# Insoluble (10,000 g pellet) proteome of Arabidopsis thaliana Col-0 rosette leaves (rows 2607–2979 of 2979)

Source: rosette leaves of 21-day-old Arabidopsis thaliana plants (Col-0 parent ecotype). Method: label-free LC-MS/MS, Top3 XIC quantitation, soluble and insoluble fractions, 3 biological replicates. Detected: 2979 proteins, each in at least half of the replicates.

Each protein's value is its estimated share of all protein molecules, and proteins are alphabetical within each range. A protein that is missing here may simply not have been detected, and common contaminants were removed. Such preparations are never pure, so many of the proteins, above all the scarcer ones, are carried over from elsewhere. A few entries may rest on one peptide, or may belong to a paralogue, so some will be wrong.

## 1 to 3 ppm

| gene name | accession | protein name |
| --- | --- | --- |
| AKRP | Q05753 | Ankyrin repeat domain-containing protein, chloroplastic |
| AL7 | Q8LA16 | PHD finger protein ALFIN-LIKE 7 |
| APR1 | P92979 | 5'-adenylylsulfate reductase 1, chloroplastic |
| ASA2 | P32069 | Anthranilate synthase alpha subunit 2, chloroplastic |
| At1g10310 | Q9SY73 | NADPH-dependent pterin aldehyde reductase |
| At1g28660 | Q9FPE4 | GDSL esterase/lipase At1g28660 |
| At1g78180 | Q9C9R4 | Probable mitochondrial adenine nucleotide transporter BTL2 |
| At2g34810 | O64745 | Berberine bridge enzyme-like 16 |
| At2g39270 | Q84JF7 | Probable adenylate kinase 6, chloroplastic |
| At2g41900 | P93755 | Zinc finger CCCH domain-containing protein 30 |
| At3g46100 | O82413 | Histidine--tRNA ligase, chloroplastic/mitochondrial |
| At3g52155 | Q94BY1 | Uncharacterized protein At3g52155, chloroplastic |
| At4g36390 | Q8H0V1 | CDK5RAP1-like protein |
| At4g36680 | Q9M065 | Small ribosomal subunit protein mL103 (rPPR7) |
| BCAT5 | Q9FYA6 | Branched-chain-amino-acid aminotransferase 5, chloroplastic |
| BRIX1-1 | Q9LE16 | Ribosome biogenesis protein BRX1 homolog 1 |
| BSK3 | Q8W4L3 | Serine/threonine-protein kinase BSK3 |
| BSL3 | Q9SHS7 | Serine/threonine-protein phosphatase BSL3 |
| C50 | Q8GUN6 | Chaperone protein dnaJ 50 |
| CBSCBS2 | Q9CAR3 | SNF1-related protein kinase regulatory subunit gamma-1-like |
| CGLD27 | Q9FN15 | Protein CONSERVED IN THE GREEN LINEAGE AND DIATOMS 27, chloroplastic |
| CLPF | Q67Y99 | Clp protease adapter protein ClpF, chloroplastic |
| CURT1D | Q8LDD3 | Protein CURVATURE THYLAKOID 1D, chloroplastic |
| CXE4 | Q9FX93 | Probable carboxylesterase 4, mitochondrial |
| DCP5 | Q9C658 | Protein decapping 5 |
| DSK2A | Q9SII9 | Ubiquitin domain-containing protein DSK2a |
| ECH2 | Q8VYI3 | Enoyl-CoA hydratase 2, peroxisomal |
| ETFA | Q9C6I6 | Electron transfer flavoprotein subunit alpha, mitochondrial |
| FIM5 | Q9FKI0 | Fimbrin-5 |
| FKBP17-1 | O81864 | Peptidyl-prolyl cis-trans isomerase FKBP17-1, chloroplastic |
| FREE1 | Q9ASS2 | Protein FREE1 |
| FTSH3 | Q84WU8 | ATP-dependent zinc metalloprotease FTSH 3, mitochondrial |
| FUC1 | Q8GW72 | Alpha-L-fucosidase 1 |
| GBF1 | P42774 | G-box-binding factor 1 |
| GSTF7 | Q9SRY5 | Glutathione S-transferase F7 |
| HLB1 | Q9FHY8 | Protein HLB1 |
| IGMT4 | Q9LPU8 | Indole glucosinolate O-methyltransferase 4 |
| IJ | Q9LDY9 | Protein Iojap, chloroplastic |
| IP5P3 | Q8H0Z6 | Type IV inositol polyphosphate 5-phosphatase 3 |
| IREH1 | F4J6F6 | Probable serine/threonine protein kinase IREH1 |
| KTI5 | Q9LMU2 | Kunitz trypsin inhibitor 5 |
| LAP2 | Q944P7 | Leucine aminopeptidase 2, chloroplastic |
| LPCAT2 | Q9CAN8 | Lysophospholipid acyltransferase 2 |
| LTP10 | Q9LZV9 | Non-specific lipid-transfer protein 10 |
| LUT2 | Q38932 | Lycopene epsilon cyclase, chloroplastic |
| MDAR4 | Q9LK94 | Monodehydroascorbate reductase 4, peroxisomal |
| MDH2 | P57106 | Malate dehydrogenase 2, cytoplasmic |
| MKK5 | Q8RXG3 | Mitogen-activated protein kinase kinase 5 |
| MPK6 | Q39026 | Mitogen-activated protein kinase 6 |
| MSRB5 | Q9ZS91 | Peptide methionine sulfoxide reductase B5 |
| NAS4 | Q9C7X5 | Probable nicotianamine synthase 4 |
| NOC2 | Q9ZPV5 | Nucleolar complex-associated protein 2 |
| NOI4 | O22633 | Protein NOI4 |
| NRPB1 | P18616 | DNA-directed RNA polymerase II subunit RPB1 |
| NSI | Q7X9V3 | GCN5-related N-acetyltransferase 2, chloroplastic |
| NUDT19 | Q94A82 | Nudix hydrolase 19, chloroplastic |
| NUG2 | Q9C923 | Nuclear/nucleolar GTPase 2 |
| OCP3 | Q8H0V5 | Protein OVEREXPRESSOR OF CATIONIC PEROXIDASE 3 |
| OEP21B | Q9FPG2 | Outer envelope pore protein 21B, chloroplastic |
| ORRM2 | Q9FIU6 | Organelle RRM domain-containing protein 2, mitochondrial |
| OVA5 | Q9LJE2 | Lysine--tRNA ligase, chloroplastic/mitochondrial |
| P4H9 | Q8VZJ7 | Probable prolyl 4-hydroxylase 9 |
| PAM16L2 | Q93VV9 | Mitochondrial import inner membrane translocase subunit PAM16 like 2 |
| PDAT1 | Q9FNA9 | Phospholipid:diacylglycerol acyltransferase 1 |
| PDIL2-2 | Q9MAU6 | Protein disulfide-isomerase like 2-2 |
| PDV2 | Q9XII1 | Plastid division protein PDV2 |
| PDX2 | Q8LAD0 | Probable pyridoxal 5'-phosphate synthase subunit PDX2 |
| PFK7 | Q9C5J7 | ATP-dependent 6-phosphofructokinase 7 |
| PFP-ALPHA2 | Q9C9K3 | Pyrophosphate--fructose 6-phosphate 1-phosphotransferase subunit alpha 2 |
| PME51 | Q9LXD9 | Probable pectinesterase/pectinesterase inhibitor 51 |
| PME61 | Q9FK05 | Probable pectinesterase/pectinesterase inhibitor 61 |
| PREP2 | Q8VY06 | Presequence protease 2, chloroplastic/mitochondrial |
| psaD1 | Q9S7H1 | Photosystem I reaction center subunit II-1, chloroplastic |
| PUB1 | Q9LF41 | Probable ubiquitin conjugation factor E4 |
| PUX1 | Q9LK22 | Plant UBX domain-containing protein 1 |
| PUX8 | F4JPR7 | Plant UBX domain-containing protein 8 |
| RABE1C | P28186 | Ras-related protein RABE1c |
| RABF1 | Q9CB01 | Ras-related protein RABF1 |
| RFC3 | Q8VXX4 | Replication factor C subunit 3 |
| RH28 | Q9ZRZ8 | DEAD-box ATP-dependent RNA helicase 28 |
| RH51 | Q9LIH9 | DEAD-box ATP-dependent RNA helicase 51 |
| RIN4 | Q8GYN5 | RPM1-interacting protein 4 |
| RLP51 | Q9SN38 | Receptor-like protein 51 |
| RPL17B | P51413 | Large ribosomal subunit protein uL22y |
| RPL3B | Q9LRN8 | Large ribosomal subunit protein uL3m |
| RPS15D | Q9FY64 | Small ribosomal subunit protein uS19x |
| SH3P1 | Q9C865 | SH3 domain-containing protein 1 |
| SIS8 | Q9C9U5 | Probable serine/threonine-protein kinase SIS8 |
| SPR1 | Q9SJW3 | Protein SPIRAL1 |
| SSL12 | P94111 | Protein STRICTOSIDINE SYNTHASE-LIKE 12 |
| TGD4 | Q9M903 | Protein TRIGALACTOSYLDIACYLGLYCEROL 4, chloroplastic |
| TGH | Q8GXN9 | G patch domain-containing protein TGH |
| TMN11 | Q9FYQ8 | Transmembrane 9 superfamily member 11 |
| TOL5 | Q9FFQ0 | TOM1-like protein 5 |
| TOL9 | Q8L860 | TOM1-like protein 9 |
| TOM6 | Q9XIA7 | Mitochondrial import receptor subunit TOM6 homolog |
| TUBB1 | P12411 | Tubulin beta-1 chain |
| UEV1A | Q93YP0 | Ubiquitin-conjugating enzyme E2 variant 1A |
| UGT73D1 | Q9SCP6 | UDP-glycosyltransferase 73D1 |
| VPS32.2 | Q9SZE4 | Vacuolar protein sorting-associated protein 32 homolog 2 |
| VPS35A | Q7X659 | Vacuolar protein sorting-associated protein 35A |
| VPS45 | O49048 | Vacuolar protein sorting-associated protein 45 homolog |
| VSR1 | P93026 | Vacuolar-sorting receptor 1 |

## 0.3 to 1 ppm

| symbol | protein id | protein |
| --- | --- | --- |
| ABCC1 | Q9C8G9 | ABC transporter C family member 1 |
| AGD9 | Q9FIQ0 | Probable ADP-ribosylation factor GTPase-activating protein AGD9 |
| AIG2LD | A8MRP2 | AIG2-like protein D |
| AK1 | Q9LYU8 | Aspartokinase 1, chloroplastic |
| ALDH3H1 | Q70DU8 | Aldehyde dehydrogenase family 3 member H1 |
| ALIS3 | Q9SLK2 | ALA-interacting subunit 3 |
| AMPD | O80452 | AMP deaminase |
| AOC1 | Q9LS03 | Allene oxide cyclase 1, chloroplastic |
| APL2 | P55230 | Glucose-1-phosphate adenylyltransferase large subunit 2, chloroplastic |
| APS4 | Q9S7D8 | ATP sulfurylase 4, chloroplastic |
| APX6 | Q8GY91 | Putative L-ascorbate peroxidase 6 |
| APY2 | Q9SPM5 | Apyrase 2 |
| ARASP | O80885 | Membrane metalloprotease ARASP, chloroplastic |
| ARGAH1 | P46637 | Arginase 1, mitochondrial |
| ARL8C | Q8W4C8 | ADP-ribosylation factor-like protein 8c |
| ASHR2 | Q9ZUM9 | Histone-lysine N-methyltransferase ASHR2 |
| At1g03010 | Q9SA69 | BTB/POZ domain-containing protein At1g03010 |
| At1g07550 | C0LGD8 | Probable LRR receptor-like serine/threonine-protein kinase At1g07550 |
| At1g07790 | Q9LQQ4 | Histone H2B.1 |
| At1g16700 | Q9FX83 | NADH dehydrogenase [ubiquinone] iron-sulfur protein 8-B, mitochondrial |
| At1g22430 | Q9SK86 | Alcohol dehydrogenase-like 1 |
| At1g33811 | Q8L5Z1 | GDSL esterase/lipase At1g33811 |
| At1g48650 | F4HYJ7 | DExH-box ATP-dependent RNA helicase DExH3 |
| At1g60770 | O22714 | Large ribosomal subunit protein mL101 (rPPR4) |
| At1g66530 | Q9C713 | Arginine--tRNA ligase, cytoplasmic |
| At1g76050 | Q3ECD0 | RNA pseudouridine synthase 2, chloroplastic |
| At2g02160 | Q9ZUM0 | Zinc finger CCCH domain-containing protein 17 |
| At2g24580 | Q9SJA7 | Probable sarcosine oxidase |
| At2g25430 | Q8LF20 | Putative clathrin assembly protein At2g25430 |
| At2g29290 | Q9ZW13 | Tropinone reductase homolog At2g29290 |
| At2g29310 | Q9ZW14 | Tropinone reductase homolog At2g29310 |
| At2g34210 | O80770 | Putative transcription elongation factor SPT5 homolog 2 |
| At2g35920 | F4ILR7 | DExH-box ATP-dependent RNA helicase DExH1 |
| At3g01520 | Q8LGG8 | Universal stress protein A-like protein |
| At3g04130 | Q9M8W9 | Pentatricopeptide repeat-containing protein At3g04130, mitochondrial |
| At3g04780 | Q9SQZ9 | PITH domain-containing protein At3g04780 |
| At3g16530 | Q9LK72 | Lectin-like protein At3g16530 |
| At3g18640 | Q9LIH5 | Zinc finger CCCH domain-containing protein 38 |
| At3g27390 | Q8GUM4 | Uncharacterized membrane protein At3g27390 |
| At3g52640/At3g52650 | Q8GUM5 | Nicastrin |
| At3g61520 | Q9M316 | Pentatricopeptide repeat-containing protein At3g61520, mitochondrial |
| At4g12130 | Q8L733 | Putative transferase At4g12130, mitochondrial |
| At5g14170 | Q9FMT4 | SWI/SNF complex component SNF12 homolog |
| At5g16150 | Q56ZZ7 | Plastidic glucose transporter 4 |
| At5g22880 | Q9FFC0 | Histone H2B.10 |
| At5g35735 | Q9FKH6 | Cytochrome b561 and DOMON domain-containing protein At5g35735 |
| At5g45510 | Q8VZC7 | Probable disease resistance protein At5g45510 |
| At5g58410 | Q9FGI1 | E3 ubiquitin-protein ligase listerin |
| BCE2 | Q9M7Z1 | Lipoamide acyltransferase component of branched-chain alpha-keto acid dehydrogenase complex, mitochondrial |
| BCHC2 | F4IG73 | BEACH domain-containing protein C2 |
| BGAL2 | Q9LFA6 | Beta-galactosidase 2 |
| BGLU8 | Q67XN2 | Beta-glucosidase 8 |
| BRM | Q6EVK6 | ATP-dependent helicase BRM |
| BRR2C | Q9FNQ1 | DExH-box ATP-dependent RNA helicase DExH14 |
| BSK8 | Q9FHD7 | Serine/threonine-protein kinase BSK8 |
| CBP60B | Q9FKL6 | Calmodulin-binding protein 60 B |
| CBSDUF2 | Q4V3C7 | DUF21 domain-containing protein At4g14230 |
| CCS | Q9LD47 | Copper chaperone for superoxide dismutase, chloroplastic/cytosolic |
| CDC73 | Q9LJ87 | Protein CDC73 homolog |
| CER2 | Q39048 | Protein ECERIFERUM 2 |
| CGL160 | O82279 | Protein CONSERVED ONLY IN THE GREEN LINEAGE 160, chloroplastic |
| CHR5 | F4IV99 | Protein CHROMATIN REMODELING 5 |
| CPN60B4 | Q9C667 | Chaperonin 60 subunit beta 4, chloroplastic |
| CRK10 | Q8GYA4 | Cysteine-rich receptor-like protein kinase 10 |
| CRP1 | Q8L844 | Pentatricopeptide repeat-containing protein At5g42310, chloroplastic |
| CRY1 | Q43125 | Cryptochrome-1 |
| CSN3 | Q8W575 | COP9 signalosome complex subunit 3 |
| CSU2 | F4HVZ5 | Protein COP1 SUPPRESSOR 2 |
| CTPA1 | F4KHG6 | Carboxyl-terminal-processing peptidase 1, chloroplastic |
| CYP19-2 | Q9SKQ0 | Peptidyl-prolyl cis-trans isomerase CYP19-2 |
| CYP71B28 | Q9SAE3 | Cytochrome P450 71B28 |
| CYP86A2 | O23066 | Cytochrome P450 86A2 |
| CYP89A2 | Q42602 | Cytochrome P450 89A2 |
| DABB1 | Q9SYD8 | Stress-response A/B barrel domain-containing protein DABB1 |
| DCI1 | Q9FHR8 | Delta(3,5)-Delta(2,4)-dienoyl-CoA isomerase, peroxisomal |
| DDR4 | F4IDY7 | DDT domain-containing protein DDR4 |
| DEX1 | F4IYM4 | Protein DEFECTIVE IN EXINE FORMATION 1 |
| DGAT2 | Q9ASU1 | Diacylglycerol O-acyltransferase 2 |
| DRP3A | Q8S944 | Dynamin-related protein 3A |
| EBM | Q75W54 | Mannosylglycoprotein endo-beta-mannosidase |
| EDS1 | Q9XF23 | Protein EDS1L |
| EHD1 | Q94CF0 | EH domain-containing protein 1 |
| EIF2A | Q9FE78 | Eukaryotic translation initiation factor 2 subunit alpha |
| EIF4B1 | Q9LIN5 | Eukaryotic translation initiation factor 4B1 |
| EMB1796 | Q9M3A8 | Pentatricopeptide repeat-containing protein At3g49240, mitochondrial |
| EMB2001 | O81004 | GTP-binding protein At2g22870 |
| EPSIN2 | Q67YI9 | Clathrin interactor EPSIN 2 |
| ERF1-2 | Q9LPV8 | Eukaryotic peptide chain release factor subunit 1-2 |
| EX2 | Q94AT5 | Protein EXECUTER 2, chloroplastic |
| FAD8 | P48622 | Temperature-sensitive sn-2 acyl-lipid omega-3 desaturase (ferredoxin), chloroplastic |
| FIP37 | Q9ZSZ8 | FKBP12-interacting protein of 37 kDa |
| FKBP20-1 | Q9M2S7 | Peptidyl-prolyl cis-trans isomerase FKBP20-1 |
| G6PD6 | Q9FJI5 | Glucose-6-phosphate 1-dehydrogenase 6, cytoplasmic |
| GAUT4 | Q93ZX7 | Probable galacturonosyltransferase 4 |
| GGH3 | Q9ZV85 | Probable gamma-glutamyl hydrolase 3 |
| GLX2-4 | Q8LDW8 | Probable hydroxyacylglutathione hydrolase 2, chloroplastic |
| GOS12 | O22151 | Golgi SNAP receptor complex member 1-2 |
| GRIP | Q8S2T0 | Protein GRIP |
| GRP3S | Q9ZSJ6 | Glycine-rich protein 3 short isoform |
| GT-2 | Q39117 | Trihelix transcription factor GT-2 |
| GTL1 | Q9C882 | Trihelix transcription factor GTL1 |
| HSP90-4 | O03986 | Heat shock protein 90-4 |
| IDD5 | Q9ZUL3 | Protein indeterminate-domain 5, chloroplastic |
| IDH6 | Q8LG77 | Isocitrate dehydrogenase [NAD] catalytic subunit 6, mitochondrial |
| KCS9 | Q9SIX1 | 3-ketoacyl-CoA synthase 9 |
| KDSA2 | Q6NQL4 | 2-dehydro-3-deoxyphosphooctonate aldolase 2 |
| KIN10 | Q38997 | SNF1-related protein kinase catalytic subunit alpha KIN10 |
| KIN12E | F4J1U4 | Kinesin-like protein KIN-12E |
| KIN13A | Q940B8 | Kinesin-like protein KIN-13A |
| LIF2 | Q9ASP6 | Heterogeneous nuclear ribonucleoprotein Q |
| LIG1 | Q42572 | DNA ligase 1 |
| LPAT1 | Q8GXU8 | 1-acyl-sn-glycerol-3-phosphate acyltransferase LPAT1, chloroplastic |
| LPR2 | Q949X9 | Multicopper oxidase LPR2 |
| LSF1 | F4J117 | Phosphoglucan phosphatase LSF1, chloroplastic |
| LTP3 | Q9LLR7 | Non-specific lipid-transfer protein 3 |
| M3KE1 | Q9LJD8 | MAP3K epsilon protein kinase 1 |
| MAMYB | Q9ASQ2 | Transcription factor MAMYB |
| MAP1D | Q9FV50 | Methionine aminopeptidase 1D, chloroplastic/mitochondrial |
| MCM4 | Q0WVF5 | DNA replication licensing factor MCM4 |
| MED26C | F4KFC7 | Probable mediator of RNA polymerase II transcription subunit 26c |
| MIK2 | Q8VZG8 | MDIS1-interacting receptor like kinase 2 |
| MIND1 | Q9MBA2 | Septum site-determining protein minD homolog, chloroplastic |
| MLO2 | Q9SXB6 | MLO-like protein 2 |
| MOB1B | Q8GYX0 | MOB kinase activator-like 1B |
| MOCS2 | O22827 | Molybdopterin synthase catalytic subunit |
| MT3 | O22433 | Metallothionein-like protein 3 |
| NFYB10 | Q67XJ2 | Nuclear transcription factor Y subunit B-10 |
| NPY5 | Q0WL52 | Phototropic-responsive NPH3 family protein NPY5 |
| NRPA2 | F4I366 | DNA-directed RNA polymerase I subunit 2 |
| NTR1 | Q39243 | Thioredoxin reductase 1, mitochondrial |
| NUDT20 | Q8VXZ0 | Nudix hydrolase 20, chloroplastic |
| NUDT7 | Q9SU14 | Nudix hydrolase 7 |
| OEP21A | Q6ID99 | Outer envelope pore protein 21A, chloroplastic |
| OFUT36 | Q9FK30 | O-fucosyltransferase 36 |
| ORLIKE | Q8VYD8 | Protein ORANGE-LIKE, chloroplastic |
| OS9 | Q8GWH3 | Protein OS-9 homolog |
| PA200 | F4JC97 | Proteasome activator subunit 4 |
| PAE2 | Q42134 | Proteasome subunit alpha type-5-B |
| PAHX | Q9ZVF6 | Phytanoyl-CoA dioxygenase |
| PFD4 | Q9M4B5 | Prefoldin subunit 4 |
| PGLP2 | Q8GWU0 | Phosphoglycolate phosphatase 2 |
| PHB4 | Q9LK25 | Prohibitin-4, mitochondrial |
| PIRL9 | Q8VYG9 | Plant intracellular Ras-group-related LRR protein 9 |
| PLA2-ALPHA | Q8S8N6 | Phospholipase A2-alpha |
| PME34 | Q9M3B0 | Probable pectinesterase/pectinesterase inhibitor 34 |
| PMRT15 | Q8GWT4 | Protein arginine N-methyltransferase 1.5 |
| PP2AB1 | Q38821 | Serine/threonine protein phosphatase 2A 55 kDa regulatory subunit B alpha isoform |
| PP2AB2 | Q39247 | Serine/threonine protein phosphatase 2A 55 kDa regulatory subunit B beta isoform |
| PPR336 | Q8LE47 | Small ribosomal subunit protein mS86 (rPPR1) |
| PRMT10 | Q9MAT5 | Protein arginine N-methyltransferase PRMT10 |
| PRMT11 | Q9SU94 | Protein arginine N-methyltransferase 1.1 |
| PTI11 | Q8H1G6 | PTI1-like tyrosine-protein kinase 1 |
| RABA1D | Q9SN35 | Ras-related protein RABA1d |
| RABA4A | Q9FJN8 | Ras-related protein RABA4a |
| RABG3C | Q9LW76 | Ras-related protein RABG3c |
| RAR1 | Q9SE33 | Cysteine and histidine-rich domain-containing protein RAR1 |
| RFNR1 | Q9M0V6 | Ferredoxin--NADP reductase, root isozyme 1, chloroplastic |
| RH21 | P93008 | DEAD-box ATP-dependent RNA helicase 21 |
| RH24 | O22907 | DEAD-box ATP-dependent RNA helicase 24 |
| RIBA3 | Q9FN89 | Monofunctional riboflavin biosynthesis protein RIBA 3, chloroplastic |
| RLT1 | F4HY56 | Homeobox-DDT domain protein RLT1 |
| RPL2-N | P93311 | Large ribosomal subunit protein uL2mz, N-terminal part |
| RPL36AA | O23290 | Large ribosomal subunit protein eL42z/eL42y |
| RPS11B | O65569 | Small ribosomal subunit protein uS17y |
| RPS15AD | Q9LX88 | Small ribosomal subunit protein uS8x |
| RPS5A | Q9ZUT9 | Small ribosomal subunit protein uS7z |
| RRP5 | F4J8K6 | rRNA biogenesis protein RRP5 |
| SCI1 | Q8GWY0 | Style cell-cycle inhibitor 1 |
| SDN3 | Q8RXK2 | Small RNA degrading nuclease 3 |
| SDP6 | Q9SS48 | Glycerol-3-phosphate dehydrogenase SDP6, mitochondrial |
| SEC61G1 | P0DI74 | Protein transport protein Sec61 subunit gamma-1 |
| SKP1B | Q9FHW7 | SKP1-like protein 1B |
| SOBIR1 | Q9SKB2 | Leucine-rich repeat receptor-like serine/threonine/tyrosine-protein kinase SOBIR1 |
| SRK2B | Q9C958 | Serine/threonine-protein kinase SRK2B |
| SRP14 | O04421 | Signal recognition particle 14 kDa protein |
| STL2P | Q39221 | SEC12-like protein 2 |
| STT3A | Q93ZY3 | Dolichyl-diphosphooligosaccharide--protein glycosyltransferase subunit STT3A |
| SVR1 | Q8L960 | Putative ribosomal large subunit pseudouridine synthase SVR1, chloroplastic |
| SYP51 | Q9SA23 | Syntaxin-51 |
| TAF15B | Q94KD0 | Transcription initiation factor TFIID subunit 15b |
| TERC | F4JZG9 | Thylakoid membrane protein TERC, chloroplastic |
| TH1 | Q5M731 | Thiamine biosynthetic bifunctional enzyme TH1, chloroplastic |
| THO5B | F4K4J0 | THO complex subunit 5B |
| TIC22L | F4J469 | Protein TIC 22-like, chloroplastic |
| TIM13 | Q9XH48 | Mitochondrial import inner membrane translocase subunit TIM13 |
| TIM44-2 | Q5XF06 | Mitochondrial import inner membrane translocase subunit TIM44-2 |
| TMN12 | F4JRE0 | Transmembrane 9 superfamily member 12 |
| TOC120 | Q9LUS2 | Translocase of chloroplast 120, chloroplastic |
| TOL2 | Q9LNC6 | TOM1-like protein 2 |
| TOM20-4 | P82805 | Mitochondrial import receptor subunit TOM20-4 |
| TOM7-1 | Q9ASY8 | Mitochondrial import receptor subunit TOM7-1 |
| TON1A | Q9FQ25 | Protein TONNEAU 1a |
| TOR1 | Q9T041 | Microtubule-associated protein TORTIFOLIA1 |
| TPR1 | Q0WV90 | Topless-related protein 1 |
| TPR2 | Q9LRZ0 | Topless-related protein 2 |
| TPS8 | Q0WUI9 | Probable alpha,alpha-trehalose-phosphate synthase [UDP-forming] 8 |
| TUBG1 | P38557 | Tubulin gamma-1 chain |
| U2AF35B | Q9FMY5 | Splicing factor U2af small subunit B |
| UBA2A | Q9LES2 | UBP1-associated protein 2A |
| UBA2C | Q9LKA4 | UBP1-associated protein 2C |
| UBC27 | Q9FI61 | Ubiquitin-conjugating enzyme E2 27 |
| UBL5 | Q9FGZ9 | Ubiquitin-like protein 5 |
| UGT73B5 | Q9ZQG4 | UDP-glycosyltransferase 73B5 |
| UGT75B1 | Q9LR44 | UDP-glycosyltransferase 75B1 |
| UXS5 | Q9SN95 | UDP-glucuronic acid decarboxylase 5 |
| UXT3 | Q8RXL8 | UDP-xylose transporter 3 |
| VAD1 | F4HVW5 | Protein VASCULAR ASSOCIATED DEATH 1, chloroplastic |
| VHA-a1 | Q8RWZ7 | V-type proton ATPase subunit a1 |
| WAV2 | Q8RXP6 | Alpha/beta hydrolase domain-containing protein WAV2 |
| XTH8 | Q8L9A9 | Probable xyloglucan endotransglucosylase/hydrolase protein 8 |

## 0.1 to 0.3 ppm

| symbol | accession | protein name |
| --- | --- | --- |
| ACA1 | Q37145 | Calcium-transporting ATPase 1 |
| ARASP2 | O23053 | Probable membrane metalloprotease ARASP2, chloroplastic |
| At2g22425 | Q944J0 | Signal peptidase complex subunit 1 |
| At2g34300 | Q0WT31 | Probable methyltransferase PMT25 |
| At3g12130 | Q9C7C3 | Zinc finger CCCH domain-containing protein 36 |
| ATE1 | Q9ZT48 | Arginyl-tRNA--protein transferase 1 |
| BAG1 | Q9LIB3 | BAG family molecular chaperone regulator 8, chloroplastic |
| BGAL10 | Q9FN08 | Beta-galactosidase 10 |
| DDB1A | Q9M0V3 | DNA damage-binding protein 1a |
| DTX44 | Q84K71 | Protein DETOXIFICATION 44, chloroplastic |
| EMB2750 | Q9SQU6 | Pentatricopeptide repeat-containing protein At3g06430, chloroplastic |
| FAO3 | Q9LW56 | Long-chain-alcohol oxidase FAO3 |
| FRS12 | Q3E7I5 | Protein FAR1-RELATED SEQUENCE 12 |
| FTSH9 | Q9FIM2 | ATP-dependent zinc metalloprotease FTSH 9, chloroplastic |
| GN | Q42510 | ARF guanine-nucleotide exchange factor GNOM |
| H2B | O23629 | Histone H2B.6 |
| HGO | Q9ZRA2 | Homogentisate 1,2-dioxygenase |
| HMGB3 | P93047 | High mobility group B protein 3 |
| ICR3 | Q9LSS5 | Interactor of constitutive active ROPs 3 |
| LHT1 | Q9FKS8 | Lysine histidine transporter 1 |
| MED23 | F4I4P3 | Mediator of RNA polymerase II transcription subunit 23 |
| MTERF4 | Q9ZT96 | Transcription termination factor MTERF4, chloroplastic |
| OFUT15 | F4HYR4 | O-fucosyltransferase 15 |
| PAM68 | O49668 | Protein PAM68, chloroplastic |
| PCMP-H66 | Q9ZQE5 | Pentatricopeptide repeat-containing protein At2g15690, mitochondrial |
| PCNA2 | Q9ZW35 | Proliferating cell nuclear antigen 2 |
| PSBP2 | O49344 | Putative oxygen-evolving enhancer protein 2-2 |
| PUB13 | Q9SNC6 | U-box domain-containing protein 13 |
| RD22 | Q08298 | BURP domain protein RD22 |
| REM19 | Q9XIB5 | B3 domain-containing protein REM19 |
| RPL35B | O80626 | Large ribosomal subunit protein uL29y |
| RPL35D | Q9LZ41 | Large ribosomal subunit protein uL29w |
| RPS15AE | Q9M0E0 | Small ribosomal subunit protein uS8my |
| RRP44A | Q9SHL7 | Exosome complex exonuclease RRP44 homolog A |
| RTNLB8 | Q9SS37 | Reticulon-like protein B8 |
| SGR6 | F4IP13 | Protein SHOOT GRAVITROPISM 6 |
| SYP43 | Q9SUJ1 | Syntaxin-43 |
| TFIIS | Q9ZVH8 | Transcription elongation factor TFIIS |
| TK1B | F4KBF5 | Thymidine kinase b |
| TTM3 | Q9SIY3 | Triphosphate tunnel metalloenzyme 3 |
| ZHD8 | Q9LXG0 | Zinc-finger homeodomain protein 8 |

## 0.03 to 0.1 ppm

| gene name | accession | protein name |
| --- | --- | --- |
| At5g06770 | Q9FG30 | Zinc finger CCCH domain-containing protein 52 |
| At5g59910 | P40283 | Histone H2B.11 |
| CKB2 | P40229 | Casein kinase II subunit beta-2 |
| CPK1 | Q06850 | Calcium-dependent protein kinase 1 |
| EREL1 | F4JTJ2 | PX domain-containing protein EREL1 |
| GLB3 | Q67XG0 | Two-on-two hemoglobin-3 |
| MYC2 | Q39204 | Transcription factor MYC2 |
| OPT3 | O23482 | Oligopeptide transporter 3 |
| PSAD2 | Q9SA56 | Photosystem I reaction center subunit II-2, chloroplastic |
| RBP47B | Q0WW84 | Polyadenylate-binding protein RBP47B |
| RPP2C | Q9LH85 | Large ribosomal subunit protein P2x |
| STR10 | Q9SR92 | Rhodanese-like domain-containing protein 10 |
| TIM14-1 | Q8RV04 | Mitochondrial import inner membrane translocase subunit TIM14-1 |

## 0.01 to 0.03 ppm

| gene | accession | description |
| --- | --- | --- |
| AGD14 | Q8RXE7 | Probable ADP-ribosylation factor GTPase-activating protein AGD14 |
| At1g58280 | F4IBB2 | Phosphoglycerate mutase-like protein 2 |
| At2g45070 | P38389 | Protein transport protein Sec61 subunit beta |
| DYW10 | Q9M4P3 | Pentatricopeptide repeat-containing protein At4g16835, mitochondrial |

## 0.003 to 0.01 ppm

| gene | protein id | name |
| --- | --- | --- |
| KUA1 | Q9LVS0 | Transcription factor KUA1 |
| RPL40A | B9DHA6 | Ubiquitin-ribosomal protein eL40z fusion protein |